## Proteome of single fresh, unfixed human RKO colon carcinoma cells (1 to 455 of 2733)

Single cells of the human colon carcinoma line RKO were isolated alive without fixation and analysed individually by low-input data-independent acquisition mass spectrometry. They are the unfixed reference for testing how short chemical fixation affects single-cell proteomes.

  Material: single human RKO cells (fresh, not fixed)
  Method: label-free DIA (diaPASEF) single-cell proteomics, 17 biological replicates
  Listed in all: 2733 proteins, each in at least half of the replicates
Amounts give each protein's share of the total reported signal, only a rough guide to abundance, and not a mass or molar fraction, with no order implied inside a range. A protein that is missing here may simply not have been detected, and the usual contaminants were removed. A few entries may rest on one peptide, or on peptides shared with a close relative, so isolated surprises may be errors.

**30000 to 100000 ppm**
gene_name	protein_name
EEF1A1	Elongation factor 1-alpha 1

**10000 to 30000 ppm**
gene	name
ACTG1	Actin, cytoplasmic 2
EEF1A2	Elongation factor 1-alpha 2
H4C1	Histone H4

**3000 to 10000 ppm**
gene	protein
ANXA2	Annexin A2
CFL1	Cofilin-1
EEF2	Elongation factor 2
EFTUD2	116 kDa U5 small nuclear ribonucleoprotein component
ENO1	Alpha-enolase
FABP5	Fatty acid-binding protein 5
GAPDH	Glyceraldehyde-3-phosphate dehydrogenase
H1-2	Histone H1.2
H2AX	Histone H2AX
H2BC17/H2BC3/H2BC21	Histone H2B type 1-O
H3-3A	Histone H3.3
HSP90AB1	Heat shock protein HSP 90-beta
HSPA1A/HSPA1B	Heat shock 70 kDa protein 1A
NCL	Nucleolin
NPM1	Nucleophosmin
PRDX1	Peroxiredoxin-1
RAN	GTP-binding nuclear protein Ran
RPLP2	Large ribosomal subunit protein P2
RPS16	Small ribosomal subunit protein uS9
RPS2	Small ribosomal subunit protein uS5
RPS25	Small ribosomal subunit protein eS25
RPS27A	Ubiquitin-ribosomal protein eS31 fusion protein
RPS3	Small ribosomal subunit protein uS3
RPS4X	Small ribosomal subunit protein eS4, X isoform
RPS6	Small ribosomal subunit protein eS6
RPS8	Small ribosomal subunit protein eS8
RPS9	Small ribosomal subunit protein uS4
S100A6	Protein S100-A6
SRSF1	Serine/arginine-rich splicing factor 1
TUBA1B/TUBA1C	Tubulin alpha-1B chain
TUBA3C/TUBA3D	Tubulin alpha-3C chain

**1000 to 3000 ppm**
gene_name	protein
ABCB6	ATP-binding cassette sub-family B member 6
AHSA1	Activator of 90 kDa heat shock protein ATPase homolog 1
ALDOA	Fructose-bisphosphate aldolase A
ARPC4	Actin-related protein 2/3 complex subunit 4
ATP2B1	Plasma membrane calcium-transporting ATPase 1
ATP5F1A	ATP synthase F(1) complex subunit alpha, mitochondrial
ATP5F1B	ATP synthase F(1) complex subunit beta, mitochondrial
ATXN3L	Ataxin-3-like protein
BLM	RecQ-like DNA helicase BLM
BZW2	eIF5-mimic protein 1
CCT2	T-complex protein 1 subunit beta
CCT6A	T-complex protein 1 subunit zeta
CCT8	T-complex protein 1 subunit theta
CORO1C	Coronin-1C
DCXR	L-xylulose reductase
DDX17	Probable ATP-dependent RNA helicase DDX17
DDX39B	Spliceosome RNA helicase DDX39B
DSP	Desmoplakin
EEF1B2	Elongation factor 1-beta
EEF1D	Elongation factor 1-delta
EEF1G	Elongation factor 1-gamma
EIF4A1	Eukaryotic initiation factor 4A-I
EIF5A	Eukaryotic translation initiation factor 5A-1
ENO2	Gamma-enolase
FBL	rRNA 2'-O-methyltransferase fibrillarin
FUBP1	Far upstream element-binding protein 1
H1-3	Histone H1.3
H1-4	Histone H1.4
H2AC20/H2AC18	Histone H2A type 2-C
H2BC5/H2BC4/H2BC18/…	Histone H2B type 1-D
HAS1	Hyaluronan synthase 1
HDGF	Hepatoma-derived growth factor
HMGA1	High mobility group protein HMG-I/HMG-Y
HNRNPA1L2	Heterogeneous nuclear ribonucleoprotein A1-like 2
HNRNPA2B1	Heterogeneous nuclear ribonucleoproteins A2/B1
HNRNPD	Heterogeneous nuclear ribonucleoprotein D0
HNRNPDL	Heterogeneous nuclear ribonucleoprotein D-like
HNRNPK	Heterogeneous nuclear ribonucleoprotein K
HNRNPU	Heterogeneous nuclear ribonucleoprotein U
HSP90AA1	Heat shock protein HSP 90-alpha
HSPA2	Heat shock-related 70 kDa protein 2
HSPA5	Endoplasmic reticulum chaperone BiP
HSPA8	Heat shock cognate 71 kDa protein
HSPA9	Stress-70 protein, mitochondrial
HSPD1	60 kDa heat shock protein, mitochondrial
HSPE1	10 kDa heat shock protein, mitochondrial
IAH1	Isoamyl acetate-hydrolyzing esterase 1 homolog
JUP	Junction plakoglobin
KRT20	Keratin, type I cytoskeletal 20
LDHB	L-lactate dehydrogenase B chain
NONO	Non-POU domain-containing octamer-binding protein
PABPC1	Polyadenylate-binding protein 1
PDIA3	Protein disulfide-isomerase A3
PEBP1	Phosphatidylethanolamine-binding protein 1
PFN1	Profilin-1
PKM	Pyruvate kinase PKM
PPIA	Peptidyl-prolyl cis-trans isomerase A
PPIB	Peptidyl-prolyl cis-trans isomerase B
PRDX2	Peroxiredoxin-2
PRDX6	Peroxiredoxin-6
PRRC1	Protein PRRC1
PTMA	Prothymosin alpha
RACK1	Small ribosomal subunit protein RACK1
RPL10A	Large ribosomal subunit protein uL1
RPL11	Large ribosomal subunit protein uL5
RPL12	Large ribosomal subunit protein uL11
RPL13	Large ribosomal subunit protein eL13
RPL15	Large ribosomal subunit protein eL15
RPL17	Large ribosomal subunit protein uL22
RPL19	Large ribosomal subunit protein eL19
RPL22	Large ribosomal subunit protein eL22
RPL23	Large ribosomal subunit protein uL14
RPL23A	Large ribosomal subunit protein uL23
RPL26L1	Ribosomal protein uL24-like
RPL27	Large ribosomal subunit protein eL27
RPL27A	Large ribosomal subunit protein uL15
RPL3	Large ribosomal subunit protein uL3
RPL31	Large ribosomal subunit protein eL31
RPL34	Large ribosomal subunit protein eL34
RPL35	Large ribosomal subunit protein uL29
RPL35A	Large ribosomal subunit protein eL33
RPL4	Large ribosomal subunit protein uL4
RPL6	Large ribosomal subunit protein eL6
RPL7	Large ribosomal subunit protein uL30
RPL7A	Large ribosomal subunit protein eL8
RPL8	Large ribosomal subunit protein uL2
RPLP0	Large ribosomal subunit protein uL10
RPS10	Small ribosomal subunit protein eS10
RPS11	Small ribosomal subunit protein uS17
RPS13	Small ribosomal subunit protein uS15
RPS14	Small ribosomal subunit protein uS11
RPS15A	Small ribosomal subunit protein uS8
RPS19	Small ribosomal subunit protein eS19
RPS26	Small ribosomal subunit protein eS26
RPS28	Small ribosomal subunit protein eS28
RPS29	Small ribosomal subunit protein uS14
RPS3A	Small ribosomal subunit protein eS1
RPS5	Small ribosomal subunit protein uS7
RPS7	Small ribosomal subunit protein eS7
RPSA	Small ribosomal subunit protein uS2
RUVBL1	RuvB-like 1
RUVBL2	RuvB-like 2
SLC25A5	ADP/ATP translocase 2
SNRPB/SNRPN	Small nuclear ribonucleoprotein-associated proteins B and B'
SNRPD2	Small nuclear ribonucleoprotein Sm D2
SNRPD3	Small nuclear ribonucleoprotein Sm D3
SRCIN1	SRC kinase signaling inhibitor 1
SRSF2	Serine/arginine-rich splicing factor 2
SRSF3	Serine/arginine-rich splicing factor 3
SRSF7	Serine/arginine-rich splicing factor 7
STIP1	Stress-induced-phosphoprotein 1
TNF	Tumor necrosis factor
TSC22D4	TSC22 domain family protein 4
TUBB	Tubulin beta chain
TUBB2A	Tubulin beta-2A chain
TUBB4B	Tubulin beta-4B chain
TUFM	Elongation factor Tu, mitochondrial
TXN	Thioredoxin
UBE2N	Ubiquitin-conjugating enzyme E2 N
YARS1	Tyrosine--tRNA ligase, cytoplasmic
YWHAB	14-3-3 protein beta/alpha

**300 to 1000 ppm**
gene	protein_name
ABCE1	ATP-binding cassette sub-family E member 1
ABCF2	ATP-binding cassette sub-family F member 2
ACAT1	Acetyl-CoA acetyltransferase, mitochondrial
ACP1	Low molecular weight phosphotyrosine protein phosphatase
ACTR2	Actin-related protein 2
ACTR3	Actin-related protein 3
ACTR3B	Actin-related protein 3B
AHCTF1	Protein ELYS
AHCY	Adenosylhomocysteinase
AIMP1	Aminoacyl tRNA synthase complex-interacting multifunctional protein 1
AK1	Adenylate kinase isoenzyme 1
AK2	Adenylate kinase 2, mitochondrial
ANP32A	Acidic leucine-rich nuclear phosphoprotein 32 family member A
ANXA5	Annexin A5
AP2M1	AP-2 complex subunit mu
APEX1	DNA repair nuclease/redox regulator APEX1
API5	Apoptosis inhibitor 5
ARF1	ADP-ribosylation factor 1
ARF4	ADP-ribosylation factor 4
ARG1	Arginase-1
ARL1	ADP-ribosylation factor-like protein 1
ARPC2	Actin-related protein 2/3 complex subunit 2
ARPC3	Actin-related protein 2/3 complex subunit 3
ATP5F1E/ATP5F1EP2	ATP synthase F(1) complex subunit epsilon, mitochondrial
AZGP1	Zinc-alpha-2-glycoprotein
BSG	Basigin
BUB3	Mitotic checkpoint protein BUB3
BZW1	eIF5-mimic protein 2
CACYBP	Calcyclin-binding protein
CALM1/CALM2/CALM3	Calmodulin-1
CANX	Calnexin
CAP1	Adenylyl cyclase-associated protein 1
CCT3	T-complex protein 1 subunit gamma
CCT4	T-complex protein 1 subunit delta
CCT5	T-complex protein 1 subunit epsilon
CCT7	T-complex protein 1 subunit eta
CDC37	Hsp90 co-chaperone Cdc37
CHORDC1	Cysteine and histidine-rich domain-containing protein 1
CLIC1	Chloride intracellular channel protein 1
CLUH	Clustered mitochondria protein homolog
CNN3	Calponin-3
COPA	Coatomer subunit alpha
COPB2	Coatomer subunit beta'
CORO1B	Coronin-1B
COTL1	Coactosin-like protein
COX5B	Cytochrome c oxidase subunit 5B, mitochondrial
CPNE2	Copine-2
CTNNBL1	Beta-catenin-like protein 1
CTSD	Cathepsin D
DARS1	Aspartate--tRNA ligase, cytoplasmic
DDB1	DNA damage-binding protein 1
DDT	D-dopachrome decarboxylase
DDX1	ATP-dependent RNA helicase DDX1
DDX19A	ATP-dependent RNA helicase DDX19A
DDX21	Nucleolar RNA helicase 2
DDX3X	ATP-dependent RNA helicase DDX3X
DDX5	Probable ATP-dependent RNA helicase DDX5
DDX6	Probable ATP-dependent RNA helicase DDX6
DEK	Protein DEK
DHX9	ATP-dependent RNA helicase A
DLGAP5	Disks large-associated protein 5
DNAJA1	DnaJ homolog subfamily A member 1
DNAJA2	DnaJ homolog subfamily A member 2
DNAJB1	DnaJ homolog subfamily B member 1
DNAJC8	DnaJ homolog subfamily C member 8
DNM2	Dynamin-2
DYNC1H1	Cytoplasmic dynein 1 heavy chain 1
ECPAS	Proteasome adapter and scaffold protein ECM29
EDF1	Endothelial differentiation-related factor 1
EIF1AY/EIF1AX	Eukaryotic translation initiation factor 1A, Y-chromosomal
EIF2S1	Eukaryotic translation initiation factor 2 subunit 1
EIF2S2	Eukaryotic translation initiation factor 2 subunit 2
EIF3A	Eukaryotic translation initiation factor 3 subunit A
EIF3B	Eukaryotic translation initiation factor 3 subunit B
EIF3CL/EIF3C	Eukaryotic translation initiation factor 3 subunit C-like protein
EIF3E	Eukaryotic translation initiation factor 3 subunit E
EIF3H	Eukaryotic translation initiation factor 3 subunit H
EIF4A3	Eukaryotic initiation factor 4A-III
EIF5	Eukaryotic translation initiation factor 5
EIF6	Eukaryotic translation initiation factor 6
ERH	Enhancer of rudimentary homolog
ETF1	Eukaryotic peptide chain release factor subunit 1
EWSR1	RNA-binding protein EWS
EXOSC4	Exosome complex component RRP41
EZR	Ezrin
FARSB	Phenylalanine--tRNA ligase beta subunit
FAU	Ubiquitin-like FUBI-ribosomal protein eS30 fusion protein
FEN1	Flap endonuclease 1
FKBP1A	Peptidyl-prolyl cis-trans isomerase FKBP1A
FKBP4	Peptidyl-prolyl cis-trans isomerase FKBP4
FSCN1	Fascin
FUBP3	Far upstream element-binding protein 3
FUS	RNA-binding protein FUS
GDI2	Rab GDP dissociation inhibitor beta
GFPT2	Glutamine--fructose-6-phosphate aminotransferase [isomerizing] 2
GNAI2	Guanine nucleotide-binding protein G(i) subunit alpha-2
GNB2	Guanine nucleotide-binding protein G(I)/G(S)/G(T) subunit beta-2
GNL3	Guanine nucleotide-binding protein-like 3
GOLM2	Protein GOLM2
GSPT1	Eukaryotic peptide chain release factor GTP-binding subunit ERF3A
GSTO1	Glutathione S-transferase omega-1
H1-5	Histone H1.5
HARS1	Histidine--tRNA ligase, cytoplasmic
HINT1	Adenosine 5'-monophosphoramidase HINT1
HK1	Hexokinase-1
HMGB1	High mobility group protein B1
HMGB2	High mobility group protein B2
HMGB3	High mobility group protein B3
HNRNPA1	Heterogeneous nuclear ribonucleoprotein A1
HNRNPA3	Heterogeneous nuclear ribonucleoprotein A3
HNRNPC	Heterogeneous nuclear ribonucleoproteins C1/C2
HNRNPF	Heterogeneous nuclear ribonucleoprotein F
HNRNPH1	Heterogeneous nuclear ribonucleoprotein H
HNRNPM	Heterogeneous nuclear ribonucleoprotein M
HNRNPR	Heterogeneous nuclear ribonucleoprotein R
HSP90B1	Endoplasmin
HSPB1	Heat shock protein beta-1
IARS1	Isoleucine--tRNA ligase, cytoplasmic
ILF3	Interleukin enhancer-binding factor 3
IMP4	U3 small nucleolar ribonucleoprotein protein IMP4
IMPDH1	Inosine-5'-monophosphate dehydrogenase 1
IMPDH2	Inosine-5'-monophosphate dehydrogenase 2
KHDRBS1	KH domain-containing, RNA-binding, signal transduction-associated protein 1
KHSRP	Far upstream element-binding protein 2
KIF5B	Kinesin-1 heavy chain
KRR1	KRR1 small subunit processome component homolog
KRT18	Keratin, type I cytoskeletal 18
LARS1	Leucine--tRNA ligase, cytoplasmic
LCP1	Plastin-2
LDHA	L-lactate dehydrogenase A chain
LGALS1	Galectin-1
LGALS7	Galectin-7
LMNB2	Lamin-B2
LRRC47	Leucine-rich repeat-containing protein 47
LRRC59	Leucine-rich repeat-containing protein 59
LSM1	U6 snRNA-associated Sm-like protein LSm1
LSM3	U6 snRNA-associated Sm-like protein LSm3
LSM6	U6 snRNA-associated Sm-like protein LSm6
LYPLA1	Acyl-protein thioesterase 1
LYZ	Lysozyme C
MACROH2A2	Core histone macro-H2A.2
MAGOHB	Protein mago nashi homolog 2
MAP1LC3B2/MAP1LC3B	Microtubule-associated protein 1 light chain 3 beta 2
MAPK1	Mitogen-activated protein kinase 1
MAPRE1	Microtubule-associated protein RP/EB family member 1
MCM3	DNA replication licensing factor MCM3
MCM4	DNA replication licensing factor MCM4
MCM5	DNA replication licensing factor MCM5
MCM6	DNA replication licensing factor MCM6
MCM7	DNA replication licensing factor MCM7
MDH1	Malate dehydrogenase, cytoplasmic
MDH2	Malate dehydrogenase, mitochondrial
MIF	Macrophage migration inhibitory factor
MRPL39	Large ribosomal subunit protein mL39
MRTO4	mRNA turnover protein 4 homolog
MT-CO2	Cytochrome c oxidase subunit 2
MTHFD1	C-1-tetrahydrofolate synthase, cytoplasmic
MYH9	Myosin-9
MYL12B/MYL12A	Myosin regulatory light chain 12B
NAA15	N-alpha-acetyltransferase 15, NatA auxiliary subunit
NAA50	N-alpha-acetyltransferase 50
NACA	Nascent polypeptide-associated complex subunit alpha, muscle-specific form
NARS1	Asparagine--tRNA ligase, cytoplasmic
NME1	Nucleoside diphosphate kinase A
NME2	Nucleoside diphosphate kinase B
NOC3L	Nucleolar complex protein 3 homolog
NOL4/NOL4L	Nucleolar protein 4
NOLC1	Nucleolar and coiled-body phosphoprotein 1
NUDC	Nuclear migration protein nudC
NUDCD1	NudC domain-containing protein 1
OLA1	Obg-like ATPase 1
PA2G4	Proliferation-associated protein 2G4
PAICS	Bifunctional phosphoribosylaminoimidazole carboxylase/phosphoribosylaminoimidazole succinocarboxamide synthetase
PARK7	Parkinson disease protein 7
PCBP1	Poly(rC)-binding protein 1
PCBP2	Poly(rC)-binding protein 2
PCNA	Proliferating cell nuclear antigen
PDCD10	Programmed cell death protein 10
PDS5A	Sister chromatid cohesion protein PDS5 homolog A
PFKL	ATP-dependent 6-phosphofructokinase, liver type
PFKP	ATP-dependent 6-phosphofructokinase, platelet type
PGK1	Phosphoglycerate kinase 1
PHB1	Prohibitin 1
PHB2	Prohibitin-2
PHF5A	PHD finger-like domain-containing protein 5A
PHGDH	D-3-phosphoglycerate dehydrogenase
PLS3	Plastin-3
POLE3	DNA polymerase epsilon subunit 3
POLR2A	DNA-directed RNA polymerase II subunit RPB1
PPA1	Inorganic pyrophosphatase
PPME1	Protein phosphatase methylesterase 1
PRDX5	Peroxiredoxin-5, mitochondrial
PSMA4	Proteasome subunit alpha type-4
PSMA7	Proteasome subunit alpha type-7
PSMB1	Proteasome subunit beta type-1
PSMC1	26S proteasome regulatory subunit 4
PSMC2	26S proteasome regulatory subunit 7
PSMD11	26S proteasome non-ATPase regulatory subunit 11
PSMD13	26S proteasome non-ATPase regulatory subunit 13
PSMD2	26S proteasome non-ATPase regulatory subunit 2
PSME3	Proteasome activator complex subunit 3
PTBP1	Polypyrimidine tract-binding protein 1
PTGES3	Prostaglandin E synthase 3
PUF60	Poly(U)-binding-splicing factor PUF60
RAB11B	Ras-related protein Rab-11B
RAB1B	Ras-related protein Rab-1B
RAB7A	Ras-related protein Rab-7a
RAC1	Ras-related C3 botulinum toxin substrate 1
RAD23B	UV excision repair protein RAD23 homolog B
RANBP1	Ran-specific GTPase-activating protein
RANGAP1	Ran GTPase-activating protein 1
RAP1B	Ras-related protein Rap-1b
RARS1	Arginine--tRNA ligase, cytoplasmic
RBM39	RNA-binding protein 39
RBM8A	RNA-binding protein 8A
RBMX	RNA-binding motif protein, X chromosome
RCC1	Regulator of chromosome condensation
RPL10	Large ribosomal subunit protein uL16
RPL13A	Large ribosomal subunit protein uL13
RPL14	Large ribosomal subunit protein eL14
RPL18	Large ribosomal subunit protein eL18
RPL18A	Large ribosomal subunit protein eL20
RPL21	Large ribosomal subunit protein eL21
RPL22L1	Ribosomal protein eL22-like
RPL24	Large ribosomal subunit protein eL24
RPL26	Large ribosomal subunit protein uL24
RPL28	Large ribosomal subunit protein eL28
RPL29	Large ribosomal subunit protein eL29
RPL30	Large ribosomal subunit protein eL30
RPL32	Large ribosomal subunit protein eL32
RPL36	Large ribosomal subunit protein eL36
RPL38	Large ribosomal subunit protein eL38
RPL5	Large ribosomal subunit protein uL18
RPL9	Large ribosomal subunit protein uL6
RPS12	Small ribosomal subunit protein eS12
RPS18	Small ribosomal subunit protein uS13
RPS20	Small ribosomal subunit protein uS10
RPS23	Small ribosomal subunit protein uS12
RPS24	Small ribosomal subunit protein eS24
RPS27	Small ribosomal subunit protein eS27
RTN4	Reticulon-4
RTRAF	RNA transcription, translation and transport factor protein
SAR1B	Small COPII coat GTPase SAR1B
SARS1	Serine--tRNA ligase, cytoplasmic
SBDS	Ribosome maturation protein SBDS
SCGB1D2	Secretoglobin family 1D member 2
SERPINE1	Plasminogen activator inhibitor 1
SET	Protein SET
SF3B2	Splicing factor 3B subunit 2
SFPQ	Splicing factor, proline- and glutamine-rich
SND1	Staphylococcal nuclease domain-containing protein 1
SNRNP70	U1 small nuclear ribonucleoprotein 70 kDa
SNRPA	U1 small nuclear ribonucleoprotein A
SNRPC	U1 small nuclear ribonucleoprotein C
SNRPD1	Small nuclear ribonucleoprotein Sm D1
SNRPE	Small nuclear ribonucleoprotein E
SNRPGP15/SNRPG	Putative small nuclear ribonucleoprotein G-like protein 15
SRM	Spermidine synthase
SRP14	Signal recognition particle 14 kDa protein
SRP9	Signal recognition particle 9 kDa protein
SRSF11	Serine/arginine-rich splicing factor 11
SRSF6	Serine/arginine-rich splicing factor 6
SRSF9	Serine/arginine-rich splicing factor 9
SSRP1	FACT complex subunit SSRP1
ST13	Hsc70-interacting protein
STARD3NL	STARD3 N-terminal-like protein
SUB1	Activated RNA polymerase II transcriptional coactivator p15
SUMO2	Small ubiquitin-related modifier 2
SUPT16H	FACT complex subunit SPT16
SYNCRIP	Heterogeneous nuclear ribonucleoprotein Q
TALDO1	Transaldolase
TARS1	Threonine--tRNA ligase 1, cytoplasmic
TCEA1	Transcription elongation factor A protein 1
TCP1	T-complex protein 1 subunit alpha
TIMM13	Mitochondrial import inner membrane translocase subunit Tim13
TIMP1	Metalloproteinase inhibitor 1
TKT	Transketolase
TMA7	Translation machinery-associated protein 7
TMED9	Transmembrane emp24 domain-containing protein 9
TPI1	Triosephosphate isomerase
TPM3	Tropomyosin alpha-3 chain
TUBA4A	Tubulin alpha-4A chain
TUBA4B	Tubulin-like protein alpha-4B
TWF1	Twinfilin-1
U2AF2	Splicing factor U2AF 65 kDa subunit
UAP1	UDP-N-acetylhexosamine pyrophosphorylase
UBE2D3	Ubiquitin-conjugating enzyme E2 D3
UBE2V1	Ubiquitin-conjugating enzyme E2 variant 1
UPP1	Uridine phosphorylase 1
VARS1	Valine--tRNA ligase
VAT1	Synaptic vesicle membrane protein VAT-1 homolog
VCP	Transitional endoplasmic reticulum ATPase
VPS26A	Vacuolar protein sorting-associated protein 26A
VPS4B	Vacuolar protein sorting-associated protein 4B
XRCC5	X-ray repair cross-complementing protein 5
XRCC6	X-ray repair cross-complementing protein 6
YBX1	Y-box-binding protein 1
YWHAE	14-3-3 protein epsilon
YWHAZ	14-3-3 protein zeta/delta

Translation elongation factor 1-alpha, histones, actin, Ran, peroxiredoxin-1 and GAPDH lead the list, together with many small ribosomal subunit proteins, as expected for a proliferating cell. Proteins with only one matched peptide may be misassigned between close paralogues, such as tubulin or elongation factor isoforms.